# Cer 17:0;O3/23:0

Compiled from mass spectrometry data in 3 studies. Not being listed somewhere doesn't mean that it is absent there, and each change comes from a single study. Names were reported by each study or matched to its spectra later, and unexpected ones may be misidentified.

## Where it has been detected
- MIA PaCa-2 cells (Homo sapiens): 1 study
- liver (Mus musculus): 1 study
- bone marrow-derived macrophages (Mus musculus): 1 study

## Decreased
- bone marrow-derived macrophages from mice | LPS plus IFNγ vs untreated | 3.6x (n=4)